## Proteins co-purifying with FLAG-tagged TDP2 from human MDA-MB-231 breast cancer cells

FLAG-tagged TDP2 was affinity-purified from MDA-MB-231 breast cancer cells and compared with control anti-FLAG pull-downs. TDP2 is a tyrosyl-DNA phosphodiesterase that removes topoisomerase II remnants covalently linked to 5' DNA ends. Such adducts build up after treatment with drugs such as etoposide.

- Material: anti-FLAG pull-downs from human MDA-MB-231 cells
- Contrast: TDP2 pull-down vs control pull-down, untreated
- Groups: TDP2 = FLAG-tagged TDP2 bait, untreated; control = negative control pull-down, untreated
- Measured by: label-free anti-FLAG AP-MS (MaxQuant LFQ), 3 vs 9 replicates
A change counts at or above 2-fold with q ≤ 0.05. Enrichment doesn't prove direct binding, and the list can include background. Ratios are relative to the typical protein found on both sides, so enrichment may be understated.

Of 483 proteins compared, 1 was enriched.

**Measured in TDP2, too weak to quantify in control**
symbol,accession,protein,replicates_detected
TDP2,O95551,Tyrosyl-DNA phosphodiesterase 2,3/3

Apart from the bait itself, no protein passed the strict enrichment test in untreated cells; weaker or substoichiometric partners may lie below this threshold.